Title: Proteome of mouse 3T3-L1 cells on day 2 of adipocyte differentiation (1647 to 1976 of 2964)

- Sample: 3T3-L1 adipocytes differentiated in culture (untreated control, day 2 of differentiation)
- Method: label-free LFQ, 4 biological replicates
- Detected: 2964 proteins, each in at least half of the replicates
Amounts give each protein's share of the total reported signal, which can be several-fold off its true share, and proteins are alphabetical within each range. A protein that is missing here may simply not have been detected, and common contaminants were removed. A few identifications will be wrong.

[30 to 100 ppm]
- Aak1 [Q3UHJ0]
- Abcf2 [Q99LE6]
- Abhd12 [Q99LR1]
- Acaca [Q5SWU9]
- Acad8 [Q9D7B6]
- Acin1 [Q9JIX8]
- Acsl1 [P41216]
- Actr10 [Q9QZB7]
- Adam9 [Q61072]
- Adamts1 [P97857]
- Adi1 [Q99JT9]
- Agfg1 [Q8K2K6]
- Akap8 [Q9DBR0]
- Alg5 [Q9DB25]
- Anpep [P97449]
- Apip [Q9WVQ5]
- App [P12023]
- Arfgap2 [Q99K28]
- Arfip1 [G5E8V9]
- Arhgef2 [Q60875]
- Arhgef7 [Q9ES28]
- Asap1 [Q9QWY8]
- Atad1 [Q9D5T0]
- Atad3a [Q925I1]
- Atp6ap1 [Q9R1Q9]
- Atxn2l [Q7TQH0]
- B2m [P01887]
- Babam1 [Q3UI43]
- Bag1 [Q60739]
- Bag3 [Q9JLV1]
- Bag5 [Q8CI32]
- Bckdha [P50136]
- Bola2 [Q8BGS2]
- Bphl [Q8R164]
- Bpnt1 [Q9Z0S1]
- Bpnt2 [Q80V26]
- Bri3bp [Q8BXV2]
- Brix1 [Q9DCA5]
- Brox [Q8K2Q7]
- Bub3 [Q9WVA3]
- Camk2g [Q923T9]
- Casp8 [O89110]
- Ccdc47 [Q9D024]
- Cd248 [Q91V98]
- Cd36 [Q08857]
- Cdk6 [Q64261]
- Celf2 [Q9Z0H4]
- Cfdp1 [O88271]
- Chuk [Q60680]
- Ckap5 [A2AGT5]
- Clec2d [Q91V08]
- Clint1 [Q99KN9]
- Clybl [Q8R4N0]
- Cnot1 [Q6ZQ08]
- Cnot9 [Q9JKY0]
- Col12a1 [Q60847]
- Commd3 [Q63829]
- Commd6 [Q3V4B5]
- Comt [O88587]
- Coq9 [Q8K1Z0]
- Cpox [P36552]
- Csrp1 [P97315]
- Ctsz [Q9WUU7]
- Cul3 [Q9JLV5]
- Cul4b [A2A432]
- Cyfip1/Cyfip2 [Q7TMB8]
- Cyp20a1 [Q8BKE6]
- Dctn4 [Q8CBY8]
- Ddah1 [Q9CWS0]
- Ddi2 [A2ADY9]
- Ddx42 [Q810A7]
- Ddx47 [Q9CWX9]
- Dek [Q7TNV0]
- Dennd10 [Q9D8N2]
- Denr [Q9CQJ6]
- Dhrs4 [Q99LB2]
- Dnah1 [E9Q8T7]
- Dnaja3 [Q99M87]
- Dnajc10 [Q9DC23]
- Dohh [Q99LN9]
- Drg2 [Q9QXB9]
- Ebna1bp2 [Q9D903]
- Ech1 [O35459]
- Eefsec [Q9JHW4]
- Ehd4 [Q9EQP2]
- Eif2a [Q8BJW6]
- Eif2ak2 [Q03963]
- Emc7 [Q9EP72]
- Emd [O08579]
- Eno3 [P21550]
- Epn1 [Q80VP1]
- Esyt1 [Q3U7R1]
- Etfdh [Q921G7]
- Fam98b [Q80VD1]
- Fcgrt [Q61559]
- Fdxr [Q61578]
- Fhod1 [Q6P9Q4]
- Fkbp2 [P45878]
- Fkbp7 [O54998]
- Fkbp8 [O35465]
- Flii [Q9JJ28]
- Gar1 [Q9CY66]
- Gas6 [Q61592]
- Gcat [O88986]
- Glmn [Q8BZM1]
- Gmppa [Q922H4]
- Gng12 [Q9DAS9]
- Gnl1 [P36916]
- Gnl3 [Q8CI11]
- Gnpnat1 [Q9JK38]
- Golga2 [Q921M4]
- Golgb1 [E9PVZ8]
- Gosr1 [O88630]
- Gpt2 [Q8BGT5]
- Gsk3b [Q9WV60]
- H1-1 [P43275]
- Hdac1 [O09106]
- Hibadh [Q99L13]
- Hibch [Q8QZS1]
- Hnrnpul1 [Q8VDM6]
- Hspa14 [Q99M31]
- Hyi [Q8R1F5]
- Hypk [Q9CR41]
- Ide [Q9JHR7]
- Il6st [Q00560]
- Ilvbl [Q8BU33]
- Ipo7 [Q9EPL8]
- Isg15 [Q64339]
- Isoc1 [Q91V64]
- Itpa [Q9D892]
- Itpr3 [P70227]
- Itsn1 [Q9Z0R4]
- Kgd4 [Q9CQX8]
- Kifbp [Q6ZPU9]
- Lancl1 [O89112]
- Lgmn [O89017]
- Lpcat3 [Q91V01]
- Lss [Q8BLN5]
- Luc7l [Q9CYI4]
- Luc7l2 [Q7TNC4]
- Ly6a [P05533]
- Lzic [Q8K3C3]
- Map1s [Q8C052]
- Map2k1 [P31938]
- Map2k2 [Q63932]
- Map4k4 [P97820]
- Mapk14 [P47811]
- Mat2b [Q99LB6]
- Mbnl1 [Q9JKP5]
- Mcts1/Mcts2 [Q9DB27]
- Mecr [Q9DCS3]
- Memo1 [Q91VH6]
- Mff [Q6PCP5]
- Mocs1 [Q5RKZ7]
- Mpst [Q99J99]
- Mrpl4 [Q9DCU6]
- Mrps25 [Q9D125]
- Mrrf [Q9D6S7]
- Mttp [O08601]
- Myo1b [P46735]
- Myo9b [Q9QY06]
- Naalad2 [Q9CZR2]
- Nae1 [Q8VBW6]
- Nckap1 [P28660]
- Ndufb8 [Q9D6J5]
- Ndufc2 [Q9CQ54]
- Nek7 [Q9ES74]
- Nek9 [Q8K1R7]
- Nfix [P70257]
- Nhp2 [Q9CRB2]
- Nif3l1 [Q9EQ80]
- Nifk [Q91VE6]
- Nit2 [Q9JHW2]
- Nle1 [Q8VEJ4]
- Nmral1 [Q8K2T1]
- Nomo1 [Q6GQT9]
- Npepl1 [Q6NSR8]
- Nploc4 [P60670]
- Nras [P08556]
- Nrdc [Q8BHG1]
- Nudt9 [Q8BVU5]
- Nup43 [P59235]
- Nup54 [Q8BTS4]
- Obsl1 [D3YYU8]
- Oga [Q9EQQ9]
- Opa1 [P58281]
- Osbp [Q3B7Z2]
- Osbpl11 [Q8CI95]
- Osbpl9 [A2A8Z1]
- Oxr1 [Q4KMM3]
- Palld [Q9ET54]
- Papola/Papolb [Q61183]
- Parva [Q9EPC1]
- Pcyt1a/Pcyt1b [P49586]
- Pdcd10 [Q8VE70]
- Pdcd11 [Q6NS46]
- Pdia5 [Q921X9]
- Pdlim2 [Q8R1G6]
- Pex14 [Q9R0A0]
- Pgm3 [Q9CYR6]
- Phf5a [P83870]
- Pla2g4a [P47713]
- Plcd1 [Q8R3B1]
- Plin2 [P43883]
- Plxnd1 [Q3UH93]
- Pmm2 [Q9Z2M7]
- Pmpcb [Q9CXT8]
- Pofut1 [Q91ZW2]
- Ppa2 [Q91VM9]
- Ppme1 [Q8BVQ5]
- Ppp2r2a [Q6P1F6]
- Pqbp1 [Q91VJ5]
- Prcp [Q7TMR0]
- Preb [Q9WUQ2]
- Prkar2a [P12367]
- Prmt5 [Q8CIG8]
- Prpf40a [Q9R1C7]
- Prrc2a [Q7TSC1]
- Prrx1 [P63013]
- Prune1 [Q8BIW1]
- Prune2 [Q52KR3]
- Psip1 [Q99JF8]
- Psme2 [P97372]
- Psmg1 [Q9JK23]
- Psmg2 [Q9EST4]
- Pspc1 [Q8R326]
- Ptbp3 [Q8BHD7]
- Ptgis [O35074]
- Ptgr3 [Q8BGC4]
- Rab31 [Q921E2]
- Rab34 [Q64008]
- Rabep2 [Q91WG2]
- Rai14 [Q9EP71]
- Ranbp2 [Q9ERU9]
- Raver1 [Q9CW46]
- Rbm28 [Q8CGC6]
- Rbms1 [Q91W59]
- Renbp [P82343]
- Rheb [Q921J2]
- RO60 [O08848]
- Rpa2 [Q62193]
- Rprd1b [Q9CSU0]
- Safb/Safb2 [D3YXK2]
- Sart3 [Q9JLI8]
- Sbf1 [Q6ZPE2]
- Scfd2 [Q8BTY8]
- Sdhd [Q9CXV1]
- Sec11a [Q9R0P6]
- Sec24c [G3X972]
- Sec63 [Q8VHE0]
- Seh1l [Q8R2U0]
- Septin6 [Q9R1T4]
- Serpinb1a [Q9D154]
- Sf3a1 [Q8K4Z5]
- Sf3b6 [P59708]
- Sh3bp1 [P55194]
- Sh3pxd2b [A2AAY5]
- Skic8 [Q9ERF3]
- Slc5a3 [Q9JKZ2]
- Slc7a1 [Q09143]
- Smap [Q9R0P4]
- Smarca5 [Q91ZW3]
- Smarcc2 [Q6PDG5]
- Smc2 [Q8CG48]
- Snrpa1 [P57784]
- Snrpf [P62307]
- Snx12 [O70493]
- Spag9 [Q58A65]
- Spg21 [Q9CQC8]
- Sptlc1 [O35704]
- Sqor [Q9R112]
- Srp19 [Q9D7A6]
- Srpra [Q9DBG7]
- Srrm1 [Q52KI8]
- Stat3 [P42227]
- Stat6 [P52633]
- Strip1 [Q8C079]
- Stt3b [Q3TDQ1]
- Stx7 [O70439]
- Stx8 [O88983]
- Sun2 [Q8BJS4]
- Supt5h [O55201]
- Svil [Q8K4L3]
- Tbc1d4 [Q8BYJ6]
- Tbl2 [Q9R099]
- Tcof1 [O08784]
- Tfrc [Q62351]
- Tgfbr3 [O88393]
- Tial1 [P70318]
- Timp2 [P25785]
- Tln2 [Q71LX4]
- Tm9sf2 [P58021]
- Tm9sf4 [Q8BH24]
- Tmem176b [Q9R1Q6]
- Tmem59 [Q9QY73]
- Tmx3 [Q8BXZ1]
- Tnpo3 [Q6P2B1]
- Tns1 [E9Q0S6]
- Top2b [Q64511]
- Tpm2 [P58774]
- Trappc3 [O55013]
- Tsnax [Q9QZE7]
- Ttll12 [Q3UDE2]
- Uap1 [Q91YN5]
- Uba6 [Q8C7R4]
- Ubl4a [P21126]
- Ubr4 [A2AN08]
- Ubtf [P25976]
- Uchl5 [Q9WUP7]
- Unc45a [Q99KD5]
- Usp39 [Q3TIX9]
- Usp7 [Q6A4J8]
- Utrn [E9Q6R7]
- Vamp7 [P70280]
- Vasp [P70460]
- Vps26c [O35075]
- Vps35l [Q8BWQ6]
- Wasf2 [Q8BH43]
- Washc3 [Q9CR27]
- Washc5 [Q8C2E7]
- Wbp11 [Q923D5]
- Wdfy1 [E9Q4P1]
- Wdr12 [Q9JJA4]
- Wdr5 [P61965]
- Wdr82 [Q8BFQ4]
- Xpo5 [Q924C1]
- Xpo7 [Q9EPK7]
- Zfr [O88532]
- Zpr1 [Q62384]
- Zw10 [O54692]